== Escherichia coli clinical isolate FI10: recA deletion versus wild type under ciprofloxacin ==

RecA senses DNA damage and triggers cleavage of the LexA repressor, which turns on the SOS repair genes. In clinical isolate FI10, recA was deleted by insertion of a kanamycin-resistance cassette. Mutant and parent were exposed for 1 hour in LB broth to ciprofloxacin at the parent's minimal inhibitory concentration. The comparison shows how loss of the SOS response alters the proteome under quinolone stress.

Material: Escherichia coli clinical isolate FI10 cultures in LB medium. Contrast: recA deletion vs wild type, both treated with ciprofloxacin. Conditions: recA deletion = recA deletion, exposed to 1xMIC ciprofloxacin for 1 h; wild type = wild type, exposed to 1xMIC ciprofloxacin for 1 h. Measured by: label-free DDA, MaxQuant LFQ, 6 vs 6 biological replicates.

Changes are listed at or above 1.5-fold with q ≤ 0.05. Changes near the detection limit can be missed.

Of 1503 proteins compared, 25 were higher and 40 lower in “recA deletion” than in “wild type”.

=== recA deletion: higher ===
yegD – Molecular chaperone: 2.3×, 6/6 agree
carB – Carbamoyl-phosphate synthase large subunit: 2.2×, 6/6 agree
FAZ83_11560 – Glutamate decarboxylase: 2.1×, 6/6 agree
FAZ83_07280 – Carbamoyl-phosphate synthase small subunit: 2×, 6/6 agree
FAZ83_22495 – DUF1471 domain-containing protein: 1.9×, 6/6 agree
proX – Glycine betaine/L-proline ABC transporter substrate-binding protein ProX: 1.9×, 6/6 agree
rpoS – RNA polymerase sigma factor RpoS: 1.9×, 6/6 agree
FAZ83_24385 – YmgD family protein: 1.9×, 6/6 agree
katG – Catalase/peroxidase HPI: 1.9×, 6/6 agree
hdeB – Acid-activated periplasmic chaperone HdeB: 1.8×, 6/6 agree
FAZ83_08310 – tRNA/rRNA methyltransferase: 1.7×, 6/6 agree
modC – Molybdenum ABC transporter ATP-binding protein ModC: 1.7×, 4/4 agree
ibpA – Heat shock chaperone IbpA: 1.7×, 6/6 agree
clpB – ATP-dependent chaperone ClpB: 1.6×, 6/6 agree
cspG – Cold shock protein CspG: 1.6×, 6/6 agree
degP – Serine endoprotease DegP: 1.6×, 6/6 agree
ftsQ – Cell division protein FtsQ: 1.6×, 4/4 agree
zapA – Cell division protein ZapA: 1.6×, 6/6 agree
moaB – Molybdenum cofactor biosynthesis protein B: 1.5×, 6/6 agree
FAZ83_11045 – Hsp33 family molecular chaperone HslO: 1.5×, 6/6 agree
osmC – Peroxiredoxin OsmC: 1.5×, 6/6 agree
nfeF – NADPH-dependent ferric chelate reductase: 1.5×, 6/6 agree
trxC – Thioredoxin TrxC: 1.5×, 6/6 agree
rlmE – 23S rRNA (Uridine(2552)-2-O)-methyltransferase RlmE: 1.5×, 6/6 agree

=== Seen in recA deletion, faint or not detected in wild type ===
ibpB – Heat shock chaperone IbpB: 6/6 replicates

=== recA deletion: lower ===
yebG – DNA damage-inducible protein YebG: 110×, 4/4 agree
recA – Recombinase RecA: 100×, 2/2 agree
uvrA – Excinuclease ABC subunit UvrA: 8.7×, 6/6 agree
ruvB – Holliday junction branch migration DNA helicase RuvB: 4.2×, 6/6 agree
ruvA – Holliday junction branch migration protein RuvA: 4×, 6/6 agree
uvrD – DNA helicase II: 3.3×, 6/6 agree
ilvC – Ketol-acid reductoisomerase: 3.1×, 6/6 agree
FAZ83_24275 – PTS mannitol transporter subunit IICBA: 2.7×, 6/6 agree
fruA – PTS fructose transporter subunit IIBC: 2.3×, 6/6 agree
FAZ83_01445 – Fused PTS fructose transporter subunit IIA/HPr protein: 2.1×, 6/6 agree
ftsK – DNA translocase FtsK: 2.1×, 6/6 agree
FAZ83_14160 – Acetolactate synthase 2 catalytic subunit: 2×, 2/2 agree
glmS – Glutamine--fructose-6-phosphate transaminase (Isomerizing): 2×, 6/6 agree
fruK – 1-phosphofructokinase: 2×, 6/6 agree
uvrB – Excinuclease ABC subunit B: 2×, 6/6 agree
mtlD – Mannitol-1-phosphate 5-dehydrogenase: 1.9×, 6/6 agree
nadK – NAD(+) kinase: 1.9×, 2/2 agree
mioC – FMN-binding protein MioC: 1.9×, 6/6 agree
rbsB – Ribose ABC transporter substrate-binding protein RbsB: 1.9×, 6/6 agree
mnmG – tRNA uridine-5-carboxymethylaminomethyl(34) synthesis enzyme MnmG: 1.8×, 6/6 agree
FAZ83_15075 – DUF535 domain-containing protein: 1.8×, 6/6 agree
rlhA – 23S rRNA 5-hydroxycytidine C2501 synthase: 1.8×, 6/6 agree
fhuA – Ferrichrome porin FhuA: 1.8×, 6/6 agree
ybiB – DNA-binding protein YbiB: 1.7×, 6/6 agree
atpB – F0F1 ATP synthase subunit A: 1.7×, 6/6 agree
rnhB – Ribonuclease HII: 1.7×, 6/6 agree
lolA – Outer membrane lipoprotein chaperone LolA: 1.7×, 6/6 agree
ribA – GTP cyclohydrolase II: 1.7×, 6/6 agree
FAZ83_12485 – Replication-associated recombination protein A: 1.6×, 5/5 agree
rbsK – Ribokinase: 1.6×, 6/6 agree
rbsD – D-ribose pyranase: 1.5×, 4/4 agree
adhE – Bifunctional acetaldehyde-CoA/alcohol dehydrogenase: 1.5×, 6/6 agree
ubiB – Ubiquinone biosynthesis regulatory protein kinase UbiB: 1.5×, 6/6 agree
wzzE – ECA polysaccharide chain length modulation protein: 1.5×, 6/6 agree
FAZ83_14195 – Peptidylprolyl isomerase C: 1.5×, 6/6 agree
rpsS – 30S ribosomal protein S19: 1.5×, 6/6 agree
FAZ83_16740 – Cytochrome o ubiquinol oxidase subunit II: 1.5×, 6/6 agree

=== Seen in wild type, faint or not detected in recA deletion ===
recN – DNA repair protein RecN: 6/6 replicates
FAZ83_05300 – Sugar ABC transporter ATP-binding protein: 6/6 replicates
umuD – Translesion error-prone DNA polymerase V autoproteolytic subunit: 6/6 replicates

RecA itself is one of the most reduced proteins, confirming the deletion. Many LexA-regulated repair proteins fall with it: YebG, UvrA, UvrB, UvrD, RuvA, RuvB and FtsK are lower, and RecN and UmuD are not detected in the mutant. Among proteins that rise are the stationary-phase sigma factor RpoS and several chaperones and stress proteins (ClpB, IbpA, HdeB, KatG), with the heat-shock chaperone IbpB detected only in the mutant.